**CACHD1, Cache domain containing 1, Sus scrofa**

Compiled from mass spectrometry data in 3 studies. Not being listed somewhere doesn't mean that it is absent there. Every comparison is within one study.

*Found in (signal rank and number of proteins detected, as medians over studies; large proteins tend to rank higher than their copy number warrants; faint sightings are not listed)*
* caudate nucleus | #2300 of 5100 (1 study)
* anterior pituitary cells | #3000 of 6400 (1 study)
* pancreatic ductal organoids | #4500 of 8300 (1 study)